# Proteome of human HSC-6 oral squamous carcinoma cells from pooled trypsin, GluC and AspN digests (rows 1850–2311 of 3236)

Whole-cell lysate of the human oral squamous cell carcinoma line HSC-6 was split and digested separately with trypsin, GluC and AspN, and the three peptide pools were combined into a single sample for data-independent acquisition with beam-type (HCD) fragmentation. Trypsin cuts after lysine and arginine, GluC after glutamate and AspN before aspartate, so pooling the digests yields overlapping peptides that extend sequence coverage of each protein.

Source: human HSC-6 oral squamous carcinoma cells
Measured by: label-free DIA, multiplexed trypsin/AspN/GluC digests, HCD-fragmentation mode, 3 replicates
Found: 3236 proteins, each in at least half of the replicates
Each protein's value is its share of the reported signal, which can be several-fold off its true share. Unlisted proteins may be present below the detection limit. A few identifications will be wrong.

SUN2 – SUN domain-containing protein 2	46 ppm
PRNP – Major prion protein	46 ppm
MTIF2 – Translation initiation factor IF-2, mitochondrial	46 ppm
CCDC124 – Coiled-coil domain-containing protein 124	46 ppm
TNKS1BP1 – 182 kDa tankyrase-1-binding protein	46 ppm
YES1 – Tyrosine-protein kinase Yes	46 ppm
LRRC47 – Leucine-rich repeat-containing protein 47	46 ppm
YLPM1 – YLP motif-containing protein 1	46 ppm
APOL2 – Apolipoprotein L2	45 ppm
CDK5RAP3 – CDK5 regulatory subunit-associated protein 3	45 ppm
NPLOC4 – Nuclear protein localization protein 4 homolog	45 ppm
SMAP – Small acidic protein	45 ppm
ARMCX3 – Armadillo repeat-containing X-linked protein 3	45 ppm
PPP1R12A – Protein phosphatase 1 regulatory subunit 12A	45 ppm
MBOAT7 – Membrane-bound acylglycerophosphatidylinositol O-acyltransferase MBOAT7	45 ppm
CWC27 – Spliceosome-associated protein CWC27 homolog	45 ppm
CSNK1E – Casein kinase I isoform epsilon	45 ppm
PTK2 – Focal adhesion kinase 1	45 ppm
MAIP1 – m-AAA protease-interacting protein 1, mitochondrial	45 ppm
NENF – Neudesin	45 ppm
MPHOSPH8 – M-phase phosphoprotein 8	45 ppm
ITPR3 – Inositol 1,4,5-trisphosphate-gated calcium channel ITPR3	45 ppm
DBI – Acyl-CoA-binding protein	45 ppm
CAST – Calpastatin	45 ppm
RBM15 – RNA-binding protein 15	45 ppm
TGFBI – Transforming growth factor-beta-induced protein ig-h3	45 ppm
MRPL27 – Large ribosomal subunit protein bL27m	45 ppm
EXOSC7 – Exosome complex component RRP42	45 ppm
GNA11 – Guanine nucleotide-binding protein subunit alpha-11	45 ppm
MMGT1 – ER membrane protein complex subunit 5	44 ppm
POR – NADPH--cytochrome P450 reductase	44 ppm
PURB – Transcriptional regulator protein Pur-beta	44 ppm
COX6B1 – Cytochrome c oxidase subunit 6B1	44 ppm
LSG1 – Large subunit GTPase 1 homolog	44 ppm
ZNF385A – Zinc finger protein 385A	44 ppm
WARS1 – Tryptophan--tRNA ligase, cytoplasmic	44 ppm
L2HGDH – L-2-hydroxyglutarate dehydrogenase, mitochondrial	44 ppm
ACP1 – Low molecular weight phosphotyrosine protein phosphatase	44 ppm
AARS1 – Alanine--tRNA ligase, cytoplasmic	44 ppm
ERBIN – Erbin	44 ppm
GTF3C1 – General transcription factor 3C polypeptide 1	44 ppm
DNAJC19 – Mitochondrial import inner membrane translocase subunit TIM14	44 ppm
ST14 – Suppressor of tumorigenicity 14 protein	44 ppm
BIRC5 – Baculoviral IAP repeat-containing protein 5	44 ppm
ESRP1 – Epithelial splicing regulatory protein 1	44 ppm
RRP1 – Ribosomal RNA processing protein 1 homolog A	44 ppm
YARS1 – Tyrosine--tRNA ligase, cytoplasmic	44 ppm
UBE2G2 – Ubiquitin-conjugating enzyme E2 G2	44 ppm
NPEPPS – Puromycin-sensitive aminopeptidase	44 ppm
SAMM50 – Sorting and assembly machinery component 50 homolog	44 ppm
AK3 – GTP:AMP phosphotransferase AK3, mitochondrial	43 ppm
PMPCA – Mitochondrial-processing peptidase subunit alpha	43 ppm
CYB5R1 – NADH-cytochrome b5 reductase 1	43 ppm
MRPS33 – Small ribosomal subunit protein mS33	43 ppm
ISOC2 – Isochorismatase domain-containing protein 2	43 ppm
POLR2G – DNA-directed RNA polymerase II subunit RPB7	43 ppm
MPDU1 – Mannose-P-dolichol utilization defect 1 protein	43 ppm
SUN1 – SUN domain-containing protein 1	43 ppm
OTUB1 – Ubiquitin thioesterase OTUB1	43 ppm
REEP5 – Receptor expression-enhancing protein 5	42 ppm
CMC1 – COX assembly mitochondrial protein homolog	42 ppm
YY1 – Transcriptional repressor protein YY1	42 ppm
CAVIN3 – Caveolae-associated protein 3	42 ppm
CXADR – Coxsackievirus and adenovirus receptor	42 ppm
HRAS – GTPase HRas	42 ppm
MRPL10 – Large ribosomal subunit protein uL10m	42 ppm
ZC3H15 – Zinc finger CCCH domain-containing protein 15	42 ppm
MRPS26 – Small ribosomal subunit protein mS26	42 ppm
PCYOX1 – Prenylcysteine oxidase 1	42 ppm
CDK1 – Cyclin-dependent kinase 1	42 ppm
MPHOSPH10 – U3 small nucleolar ribonucleoprotein protein MPP10	42 ppm
WDHD1 – WD repeat and HMG-box DNA-binding protein 1	42 ppm
RPP30 – Ribonuclease P protein subunit p30	42 ppm
PTPA – Serine/threonine-protein phosphatase 2A activator	41 ppm
XAB2 – Pre-mRNA-splicing factor SYF1	41 ppm
LMO7 – LIM domain only protein 7	41 ppm
QRSL1 – Glutamyl-tRNA(Gln) amidotransferase subunit A, mitochondrial	41 ppm
TMA16 – Translation machinery-associated protein 16	41 ppm
MRPS18A – Large ribosomal subunit protein mL66	41 ppm
FMR1 – Fragile X messenger ribonucleoprotein 1	41 ppm
TNPO1 – Transportin-1	41 ppm
CEBPZ – CCAAT/enhancer-binding protein zeta	41 ppm
MRPL58 – Large ribosomal subunit protein mL62	41 ppm
UFL1 – E3 UFM1-protein ligase 1	41 ppm
TRNT1 – CCA tRNA nucleotidyltransferase 1, mitochondrial	41 ppm
RPF2 – Ribosome production factor 2 homolog	41 ppm
MMTAG2 – Multiple myeloma tumor-associated protein 2	41 ppm
NOP53 – Ribosome biogenesis protein NOP53	41 ppm
NAA50 – N-alpha-acetyltransferase 50	41 ppm
RTN3 – Reticulon-3	41 ppm
MED8 – Mediator of RNA polymerase II transcription subunit 8	41 ppm
UQCC2 – Ubiquinol-cytochrome c reductase complex assembly factor 2	41 ppm
UQCC3 – Ubiquinol-cytochrome-c reductase complex assembly factor 3	41 ppm
SP140L – Nuclear body protein SP140-like protein	40 ppm
LTA4H – Leukotriene A-4 hydrolase	40 ppm
RETREG3 – Reticulophagy regulator 3	40 ppm
ACADSB – Short/branched chain specific acyl-CoA dehydrogenase, mitochondrial	40 ppm
NOC3L – Nucleolar complex protein 3 homolog	40 ppm
MARCHF5 – E3 ubiquitin-protein ligase MARCHF5	40 ppm
SLC38A1 – Sodium-coupled neutral amino acid symporter 1	40 ppm
SS18 – Protein SSXT	40 ppm
DRAP1 – Dr1-associated corepressor	40 ppm
BCCIP – BRCA2 and CDKN1A-interacting protein	40 ppm
FOXK1 – Forkhead box protein K1	40 ppm
SRP68 – Signal recognition particle subunit SRP68	40 ppm
P4HA2 – Prolyl 4-hydroxylase subunit alpha-2	40 ppm
TRMT112 – Multifunctional methyltransferase subunit TRM112-like protein	40 ppm
GDAP1 – Ganglioside-induced differentiation-associated protein 1	40 ppm
WDR55 – WD repeat-containing protein 55	40 ppm
ADNP – Activity-dependent neuroprotector homeobox protein	40 ppm
NCBP3 – Nuclear cap-binding protein subunit 3	40 ppm
PPP1R18 – Phostensin	40 ppm
RANBP3 – Ran-binding protein 3	40 ppm
ABT1 – Activator of basal transcription 1	40 ppm
ECE1 – Endothelin-converting enzyme 1	40 ppm
RPRD2 – Regulation of nuclear pre-mRNA domain-containing protein 2	40 ppm
QKI – KH domain-containing RNA-binding protein QKI	40 ppm
ISCU – Iron-sulfur cluster assembly enzyme ISCU	39 ppm
NSFL1C – NSFL1 cofactor p47	39 ppm
CHTOP – Chromatin target of PRMT1 protein	39 ppm
DHRS7 – Dehydrogenase/reductase SDR family member 7	39 ppm
SERF2 – Small EDRK-rich factor 2	39 ppm
STMN2 – Stathmin-2	39 ppm
MFN2 – Mitofusin-2	39 ppm
CD109 – CD109 antigen	39 ppm
NCOR1 – Nuclear receptor corepressor 1	39 ppm
AURKB – Aurora kinase B	39 ppm
RIOX1 – Ribosomal oxygenase 1	39 ppm
MPRIP – Myosin phosphatase Rho-interacting protein	39 ppm
SELENOI – Ethanolaminephosphotransferase 1	39 ppm
ERLIN2 – Erlin-2	39 ppm
EXOSC5 – Exosome complex component RRP46	39 ppm
METAP1 – Methionine aminopeptidase 1	39 ppm
MRM1 – rRNA methyltransferase 1, mitochondrial	39 ppm
SPINT1 – Kunitz-type protease inhibitor 1	39 ppm
AQR – RNA helicase aquarius	39 ppm
TMEM214 – Transmembrane protein 214	39 ppm
HMGB2 – High mobility group protein B2	39 ppm
TUBG1 – Tubulin gamma-1 chain	39 ppm
RIOX2 – Ribosomal oxygenase 2	38 ppm
MRPL34 – Large ribosomal subunit protein bL34m	38 ppm
SPATS2L – SPATS2-like protein	38 ppm
RECQL – ATP-dependent DNA helicase Q1	38 ppm
USP14 – Ubiquitin carboxyl-terminal hydrolase 14	38 ppm
TWF1 – Twinfilin-1	38 ppm
NCEH1 – Neutral cholesterol ester hydrolase 1	38 ppm
MRPL14 – Large ribosomal subunit protein uL14m	38 ppm
ITGA5 – Integrin alpha-5	38 ppm
SYNJ2BP – Synaptojanin-2-binding protein	38 ppm
MRM3 – rRNA methyltransferase 3, mitochondrial	38 ppm
STOM – Stomatin	38 ppm
NELFB – Negative elongation factor B	38 ppm
VBP1 – Prefoldin subunit 3	38 ppm
NDUFC2 – NADH dehydrogenase [ubiquinone] 1 subunit C2	38 ppm
RAB35 – Ras-related protein Rab-35	37 ppm
CAPN2 – Calpain-2 catalytic subunit	37 ppm
DHODH – Dihydroorotate dehydrogenase (quinone), mitochondrial	37 ppm
CNDP2 – Cytosolic non-specific dipeptidase	37 ppm
PAK1IP1 – p21-activated protein kinase-interacting protein 1	37 ppm
TMTC3 – Protein O-mannosyl-transferase TMTC3	37 ppm
CLINT1 – Clathrin interactor 1	37 ppm
NDRG1 – Protein NDRG1	37 ppm
CMC2 – COX assembly mitochondrial protein 2 homolog	37 ppm
USO1 – General vesicular transport factor p115	37 ppm
SEC63 – Translocation protein SEC63 homolog	37 ppm
PPP6C – Serine/threonine-protein phosphatase 6 catalytic subunit	37 ppm
MRFAP1 – MORF4 family-associated protein 1	37 ppm
LYRM7 – Complex III assembly factor LYRM7	37 ppm
THOC1 – THO complex subunit 1	37 ppm
KCTD12 – BTB/POZ domain-containing protein KCTD12	37 ppm
LEO1 – RNA polymerase-associated protein LEO1	37 ppm
IPO9 – Importin-9	37 ppm
NUFIP2 – FMR1-interacting protein NUFIP2	37 ppm
SPTLC2 – Serine palmitoyltransferase 2	37 ppm
CHCHD1 – Small ribosomal subunit protein mS37	37 ppm
TOLLIP – Toll-interacting protein	37 ppm
MTPN – Myotrophin	37 ppm
TARS2 – Threonine--tRNA ligase, mitochondrial	37 ppm
ABCE1 – ATP-binding cassette sub-family E member 1	36 ppm
STAG2 – Cohesin subunit SA-2	36 ppm
RAB34 – Ras-related protein Rab-34	36 ppm
MPV17 – Mitochondrial inner membrane protein Mpv17	36 ppm
MIDEAS – Mitotic deacetylase-associated SANT domain protein	36 ppm
PAK2 – Serine/threonine-protein kinase PAK 2	36 ppm
POLR1G – DNA-directed RNA polymerase I subunit RPA34	36 ppm
CNPY3 – Protein canopy homolog 3	36 ppm
RAC2 – Ras-related C3 botulinum toxin substrate 2	36 ppm
SDF4 – 45 kDa calcium-binding protein	36 ppm
ADPGK – ADP-dependent glucokinase	36 ppm
ARL8A – ADP-ribosylation factor-like protein 8A	36 ppm
PTPMT1 – Phosphatidylglycerophosphatase and protein-tyrosine phosphatase 1	36 ppm
CDK5RAP1 – Mitochondrial tRNA methylthiotransferase CDK5RAP1	36 ppm
PYM1 – Partner of Y14 and mago	36 ppm
DAXX – Death domain-associated protein 6	36 ppm
RBM10 – RNA-binding protein 10	36 ppm
RHOG – Rho-related GTP-binding protein RhoG	36 ppm
PDXDC1 – Pyridoxal-dependent decarboxylase domain-containing protein 1	36 ppm
LSM14B – Protein LSM14 homolog B	36 ppm
ALDH9A1 – 4-trimethylaminobutyraldehyde dehydrogenase	36 ppm
HMGCL – Hydroxymethylglutaryl-CoA lyase, mitochondrial	36 ppm
TMED1 – Transmembrane emp24 domain-containing protein 1	36 ppm
MCU – Calcium uniporter protein, mitochondrial	36 ppm
SGTA – Small glutamine-rich tetratricopeptide repeat-containing protein alpha	36 ppm
TXLNA – Alpha-taxilin	35 ppm
PSMD9 – 26S proteasome non-ATPase regulatory subunit 9	35 ppm
NARS1 – Asparagine--tRNA ligase, cytoplasmic	35 ppm
EXOSC9 – Exosome complex component RRP45	35 ppm
YIPF3 – Protein YIPF3	35 ppm
GTF3C5 – General transcription factor 3C polypeptide 5	35 ppm
COPG1 – Coatomer subunit gamma-1	35 ppm
PDLIM7 – PDZ and LIM domain protein 7	35 ppm
PML – Protein PML	35 ppm
PLBD2 – Putative phospholipase B-like 2	35 ppm
LUC7L – Putative RNA-binding protein Luc7-like 1	35 ppm
IVD – Isovaleryl-CoA dehydrogenase, mitochondrial	35 ppm
NCLN – BOS complex subunit NCLN	35 ppm
ATP6V0A1 – V-type proton ATPase 116 kDa subunit a 1	35 ppm
ZBTB7A – Zinc finger and BTB domain-containing protein 7A	35 ppm
LSM2 – U6 snRNA-associated Sm-like protein LSm2	35 ppm
PPIL1 – Peptidyl-prolyl cis-trans isomerase-like 1	35 ppm
OXSR1 – Serine/threonine-protein kinase OSR1	35 ppm
CARHSP1 – Calcium-regulated heat-stable protein 1	35 ppm
MOB4 – MOB-like protein phocein	35 ppm
MPC2 – Mitochondrial pyruvate carrier 2	35 ppm
STX5 – Syntaxin-5	35 ppm
ERAP1 – Endoplasmic reticulum aminopeptidase 1	35 ppm
DHRS2 – Dehydrogenase/reductase SDR family member 2, mitochondrial	34 ppm
FASTKD2 – FAST kinase domain-containing protein 2, mitochondrial	34 ppm
TMEM179B – Transmembrane protein 179B	34 ppm
ORMDL1 – ORM1-like protein 1	34 ppm
SLC35A4 – SLC35A4 upstream open reading frame protein	34 ppm
BTF3L4 – Transcription factor BTF3 homolog 4	34 ppm
NIT2 – Omega-amidase NIT2	34 ppm
GLG1 – Golgi apparatus protein 1	34 ppm
CCDC12 – Coiled-coil domain-containing protein 12	34 ppm
MICOS13 – MICOS complex subunit MIC13	34 ppm
SEC11A – Signal peptidase complex catalytic subunit SEC11A	34 ppm
CNOT1 – CCR4-NOT transcription complex subunit 1	34 ppm
PUM2 – Pumilio homolog 2	34 ppm
CYFIP1 – Cytoplasmic FMR1-interacting protein 1	34 ppm
PNO1 – RNA-binding protein PNO1	34 ppm
UBE2D3 – Ubiquitin-conjugating enzyme E2 D3	34 ppm
CAPZA2 – F-actin-capping protein subunit alpha-2	34 ppm
UBE2M – NEDD8-conjugating enzyme Ubc12	33 ppm
POLR2H – DNA-directed RNA polymerases I, II, and III subunit RPABC3	33 ppm
NAPRT – Nicotinate phosphoribosyltransferase	33 ppm
PPP3CA – Protein phosphatase 3 catalytic subunit alpha	33 ppm
NDUFAF2 – NADH dehydrogenase [ubiquinone] 1 alpha subcomplex assembly factor 2	33 ppm
PPP4R3A – Serine/threonine-protein phosphatase 4 regulatory subunit 3A	33 ppm
SP1 – Transcription factor Sp1	33 ppm
COPS4 – COP9 signalosome complex subunit 4	33 ppm
CPNE1 – Copine-1	33 ppm
ADGRE5 – Adhesion G protein-coupled receptor E5	33 ppm
SCAF8 – SR-related and CTD-associated factor 8	33 ppm
SCPEP1 – Retinoid-inducible serine carboxypeptidase	33 ppm
FDX1 – Adrenodoxin, mitochondrial	33 ppm
ISY1 – Pre-mRNA-splicing factor ISY1 homolog	33 ppm
YAP1 – Transcriptional coactivator YAP1	33 ppm
PDHX – Pyruvate dehydrogenase protein X component, mitochondrial	33 ppm
KRI1 – Protein KRI1 homolog	33 ppm
TPP2 – Tripeptidyl-peptidase 2	33 ppm
NUCKS1 – Nuclear ubiquitous casein and cyclin-dependent kinase substrate 1	33 ppm
NDUFAF3 – NADH dehydrogenase [ubiquinone] 1 alpha subcomplex assembly factor 3	33 ppm
WRNIP1 – ATPase WRNIP1	33 ppm
NDUFB8 – NADH dehydrogenase [ubiquinone] 1 beta subcomplex subunit 8, mitochondrial	33 ppm
GGH – Gamma-glutamyl hydrolase	33 ppm
ANK2 – Ankyrin-2	32 ppm
NFYC – Nuclear transcription factor Y subunit gamma	32 ppm
GOLPH3 – Golgi phosphoprotein 3	32 ppm
COA4 – Cytochrome c oxidase assembly factor 4 homolog, mitochondrial	32 ppm
DBNL – Drebrin-like protein	32 ppm
LACTB2 – Endoribonuclease LACTB2	32 ppm
RRP1B – Ribosomal RNA processing protein 1 homolog B	32 ppm
SLC4A1AP – Kanadaptin	32 ppm
NCKAP1 – Nck-associated protein 1	32 ppm
RAB3D – Ras-related protein Rab-3D	32 ppm
TMED7 – Transmembrane emp24 domain-containing protein 7	32 ppm
DHX38 – Pre-mRNA-splicing factor ATP-dependent RNA helicase PRP16	32 ppm
CNN3 – Calponin-3	32 ppm
JMJD6 – Bifunctional arginine demethylase and lysyl-hydroxylase JMJD6	32 ppm
PDLIM5 – PDZ and LIM domain protein 5	32 ppm
PRPF38A – Pre-mRNA-splicing factor 38A	32 ppm
ABCB7 – Iron-sulfur clusters transporter ABCB7, mitochondrial	32 ppm
VWA8 – von Willebrand factor A domain-containing protein 8	32 ppm
NUCB1 – Nucleobindin-1	32 ppm
CD81 – CD81 antigen	32 ppm
ASNS – Asparagine synthetase [glutamine-hydrolyzing]	31 ppm
PLP2 – Proteolipid protein 2	31 ppm
OS9 – Protein OS-9	31 ppm
STX4 – Syntaxin-4	31 ppm
OGFR – Opioid growth factor receptor	31 ppm
DDX20 – Probable ATP-dependent RNA helicase DDX20	31 ppm
THOC3 – THO complex subunit 3	31 ppm
SCCPDH – Saccharopine dehydrogenase-like oxidoreductase	31 ppm
FAM83B – Protein FAM83B	31 ppm
RHOT2 – Mitochondrial Rho GTPase 2	31 ppm
PRC1 – Protein regulator of cytokinesis 1	31 ppm
CDK2 – Cyclin-dependent kinase 2	31 ppm
PRPS1 – Ribose-phosphate pyrophosphokinase 1	31 ppm
SNX6 – Sorting nexin-6	31 ppm
POLR2F – DNA-directed RNA polymerases I, II, and III subunit RPABC2	31 ppm
MYL12A – Myosin regulatory light chain 12A	31 ppm
ISG20L2 – Interferon-stimulated 20 kDa exonuclease-like 2	31 ppm
SEPTIN10 – Septin-10	31 ppm
DNM2 – Dynamin-2	31 ppm
OSTF1 – Osteoclast-stimulating factor 1	31 ppm
SLC44A1 – Choline transporter-like protein 1	31 ppm
STIM1 – Stromal interaction molecule 1	31 ppm
ABCC1 – Multidrug resistance-associated protein 1	30 ppm
TMEM165 – Putative divalent cation/proton antiporter TMEM165	30 ppm
DHX33 – ATP-dependent RNA helicase DHX33	30 ppm
ADSS2 – Adenylosuccinate synthetase isozyme 2	30 ppm
DUSP11 – RNA/RNP complex-1-interacting phosphatase	30 ppm
PTDSS1 – Phosphatidylserine synthase 1	30 ppm
NDUFA7 – NADH dehydrogenase [ubiquinone] 1 alpha subcomplex subunit 7	30 ppm
SCAF4 – SR-related and CTD-associated factor 4	30 ppm
GOSR2 – Golgi SNAP receptor complex member 2	30 ppm
AARS2 – Alanine--tRNA ligase, mitochondrial	30 ppm
CDK2AP1 – Cyclin-dependent kinase 2-associated protein 1	30 ppm
ACOT8 – Acyl-coenzyme A thioesterase 8	30 ppm
SPTBN2 – Spectrin beta chain, non-erythrocytic 2	30 ppm
AGRN – Agrin	30 ppm
POLR2J – DNA-directed RNA polymerase II subunit RPB11-a	30 ppm
LRWD1 – Leucine-rich repeat and WD repeat-containing protein 1	30 ppm
TRIM27 – Zinc finger protein RFP	30 ppm
NSMCE4A – Non-structural maintenance of chromosomes element 4 homolog A	30 ppm
UBL4A – Ubiquitin-like protein 4A	30 ppm
STXBP2 – Syntaxin-binding protein 2	30 ppm
MYH10 – Myosin-10	30 ppm
ZC3H18 – Zinc finger CCCH domain-containing protein 18	30 ppm
AP1M1 – AP-1 complex subunit mu-1	30 ppm
SACM1L – Phosphatidylinositol-3-phosphatase SAC1	30 ppm
IKBIP – Inhibitor of nuclear factor kappa-B kinase-interacting protein	30 ppm
LIG3 – DNA ligase 3	30 ppm
PRRC2C – Protein PRRC2C	30 ppm
SLC9A1 – Sodium/hydrogen exchanger 1	30 ppm
ERGIC3 – Endoplasmic reticulum-Golgi intermediate compartment protein 3	30 ppm
SMPD4 – Sphingomyelin phosphodiesterase 4	29 ppm
INTS3 – Integrator complex subunit 3	29 ppm
LUZP1 – Leucine zipper protein 1	29 ppm
GFUS – GDP-L-fucose synthase	29 ppm
OAS3 – 2'-5'-oligoadenylate synthase 3	29 ppm
EMC6 – ER membrane protein complex subunit 6	29 ppm
KLF5 – Krueppel-like factor 5	29 ppm
LSM12 – Protein LSM12	29 ppm
TRIM25 – E3 ubiquitin/ISG15 ligase TRIM25	29 ppm
COQ9 – Ubiquinone biosynthesis protein COQ9, mitochondrial	29 ppm
UNC45A – Protein unc-45 homolog A	29 ppm
BOLA2 – BolA-like protein 2	29 ppm
ERGIC2 – Endoplasmic reticulum-Golgi intermediate compartment protein 2	29 ppm
HAX1 – HCLS1-associated protein X-1	29 ppm
PI4K2A – Phosphatidylinositol 4-kinase type 2-alpha	29 ppm
GCDH – Glutaryl-CoA dehydrogenase, mitochondrial	29 ppm
SUPT4H1 – Transcription elongation factor SPT4	29 ppm
NAF1 – H/ACA ribonucleoprotein complex non-core subunit NAF1	29 ppm
HEBP1 – Heme-binding protein 1	29 ppm
NOB1 – RNA-binding protein NOB1	29 ppm
GATAD2A – Transcriptional repressor p66-alpha	29 ppm
PTPRF – Receptor-type tyrosine-protein phosphatase F	29 ppm
SPECC1 – Cytospin-B	29 ppm
GOPC – Golgi-associated PDZ and coiled-coil motif-containing protein	29 ppm
LPCAT2 – Lysophosphatidylcholine acyltransferase 2	29 ppm
OXA1L – Mitochondrial inner membrane protein OXA1L	29 ppm
MIPEP – Mitochondrial intermediate peptidase	29 ppm
EHMT2 – Histone-lysine N-methyltransferase EHMT2	29 ppm
MME – Neprilysin	28 ppm
UTP6 – U3 small nucleolar RNA-associated protein 6 homolog	28 ppm
PYCR1 – Pyrroline-5-carboxylate reductase 1, mitochondrial	28 ppm
TMA7 – Translation machinery-associated protein 7	28 ppm
EIF5B – Eukaryotic translation initiation factor 5B	28 ppm
ASH2L – Set1/Ash2 histone methyltransferase complex subunit ASH2	28 ppm
VPS28 – Vacuolar protein sorting-associated protein 28 homolog	28 ppm
SIN3A – Paired amphipathic helix protein Sin3a	28 ppm
TIMP3 – Metalloproteinase inhibitor 3	28 ppm
AHCTF1 – Protein ELYS	28 ppm
EHD4 – EH domain-containing protein 4	28 ppm
ARF5 – ADP-ribosylation factor 5	28 ppm
CD46 – Membrane cofactor protein	28 ppm
SKIC8 – Superkiller complex protein 8	28 ppm
DNAJC7 – DnaJ homolog subfamily C member 7	28 ppm
MED4 – Mediator of RNA polymerase II transcription subunit 4	28 ppm
NAA15 – N-alpha-acetyltransferase 15, NatA auxiliary subunit	28 ppm
USP10 – Ubiquitin carboxyl-terminal hydrolase 10	28 ppm
VPS35 – Vacuolar protein sorting-associated protein 35	28 ppm
MRPS18C – Small ribosomal subunit protein bS18m	28 ppm
HIGD2A – HIG1 domain family member 2A, mitochondrial	28 ppm
LAS1L – Ribosomal biogenesis protein LAS1L	28 ppm
DNAJC5 – DnaJ homolog subfamily C member 5	28 ppm
FHL2 – Four and a half LIM domains protein 2	28 ppm
PDE12 – 2',5'-phosphodiesterase 12	28 ppm
BOD1L1 – Biorientation of chromosomes in cell division protein 1-like 1	28 ppm
GTF3C3 – General transcription factor 3C polypeptide 3	27 ppm
POLR1A – DNA-directed RNA polymerase I subunit RPA1	27 ppm
APOOL – MICOS complex subunit MIC27	27 ppm
PCM1 – Pericentriolar material 1 protein	27 ppm
RBM22 – Pre-mRNA-splicing factor RBM22	27 ppm
GOLIM4 – Golgi integral membrane protein 4	27 ppm
ATP13A1 – Endoplasmic reticulum transmembrane helix translocase	27 ppm
EIF4A2 – Eukaryotic initiation factor 4A-II	27 ppm
THUMPD1 – THUMP domain-containing protein 1	27 ppm
CPSF4 – Cleavage and polyadenylation specificity factor subunit 4	27 ppm
CDC40 – Pre-mRNA-processing factor 17	27 ppm
NUP188 – Nucleoporin NUP188	27 ppm
ATP6V1E1 – V-type proton ATPase subunit E 1	27 ppm
SFSWAP – Splicing factor, suppressor of white-apricot homolog	27 ppm
LNPK – Endoplasmic reticulum junction formation protein lunapark	27 ppm
ARHGAP1 – Rho GTPase-activating protein 1	27 ppm
RNF20 – E3 ubiquitin-protein ligase BRE1A	27 ppm
HDHD3 – Haloacid dehalogenase-like hydrolase domain-containing protein 3	27 ppm
ZRANB2 – Zinc finger Ran-binding domain-containing protein 2	27 ppm
MFF – Mitochondrial fission factor	27 ppm
REXO2 – Oligoribonuclease, mitochondrial	27 ppm
INCENP – Inner centromere protein	27 ppm
KIF2A – Kinesin-like protein KIF2A	27 ppm
GOSR1 – Golgi SNAP receptor complex member 1	27 ppm
NDUFS4 – NADH dehydrogenase [ubiquinone] iron-sulfur protein 4, mitochondrial	27 ppm
PPIL2 – RING-type E3 ubiquitin-protein ligase PPIL2	27 ppm
PTGFRN – Prostaglandin F2 receptor negative regulator	27 ppm
YTHDF3 – YTH domain-containing family protein 3	26 ppm
GSN – Gelsolin	26 ppm
MCCC1 – Methylcrotonoyl-CoA carboxylase subunit alpha, mitochondrial	26 ppm
PGM2 – Phosphopentomutase	26 ppm
RER1 – Protein RER1	26 ppm
GRHPR – Glyoxylate reductase/hydroxypyruvate reductase	26 ppm
INIP – SOSS complex subunit C	26 ppm
TIMM10 – Mitochondrial import inner membrane translocase subunit Tim10	26 ppm
ATPAF2 – ATP synthase mitochondrial F1 complex assembly factor 2	26 ppm
PPP3R1 – Calcineurin subunit B type 1	26 ppm
KRT74 – Keratin, type II cytoskeletal 74	26 ppm
ACOX1 – Peroxisomal acyl-coenzyme A oxidase 1	26 ppm
STX7 – Syntaxin-7	26 ppm
CISD1 – CDGSH iron-sulfur domain-containing protein 1	26 ppm
DDI2 – Protein DDI1 homolog 2	26 ppm
PYGB – Glycogen phosphorylase, brain form	26 ppm
NDUFAF4 – NADH dehydrogenase [ubiquinone] 1 alpha subcomplex assembly factor 4	26 ppm
PLEKHA5 – Pleckstrin homology domain-containing family A member 5	26 ppm
GPX1 – Glutathione peroxidase 1	26 ppm
RMDN3 – Regulator of microtubule dynamics protein 3	26 ppm
SMARCC2 – SWI/SNF complex subunit SMARCC2	26 ppm
CLCC1 – Chloride channel CLIC-like protein 1	26 ppm
FKBP9 – Peptidyl-prolyl cis-trans isomerase FKBP9	26 ppm
UBE2C – Ubiquitin-conjugating enzyme E2 C	26 ppm
SMARCD1 – SWI/SNF-related matrix-associated actin-dependent regulator of chromatin subfamily D member 1	26 ppm
RAB22A – Ras-related protein Rab-22A	26 ppm
TPD52 – Tumor protein D52	26 ppm
ACADS – Short-chain specific acyl-CoA dehydrogenase, mitochondrial	26 ppm
VAT1 – Synaptic vesicle membrane protein VAT-1 homolog	25 ppm
SMARCD2 – SWI/SNF-related matrix-associated actin-dependent regulator of chromatin subfamily D member 2	25 ppm
ABI1 – Abl interactor 1	25 ppm
COPS6 – COP9 signalosome complex subunit 6	25 ppm
ACAT2 – Acetyl-CoA acetyltransferase, cytosolic	25 ppm
SCAMP3 – Secretory carrier-associated membrane protein 3	25 ppm
GBA1 – Lysosomal acid glucosylceramidase	25 ppm
RBM27 – RNA-binding protein 27	25 ppm
DYNC1I2 – Cytoplasmic dynein 1 intermediate chain 2	25 ppm
TK1 – Thymidine kinase, cytosolic	25 ppm
SEC31A – Protein transport protein Sec31A	25 ppm, detected in 2 of 3
INTS1 – Integrator complex subunit 1	25 ppm
MACF1 – Microtubule-actin cross-linking factor 1, isoforms 1/2/3/4/5	25 ppm
UACA – Uveal autoantigen with coiled-coil domains and ankyrin repeats	25 ppm
DDX41 – Probable ATP-dependent RNA helicase DDX41	25 ppm
SEPTIN14 – Septin-14	25 ppm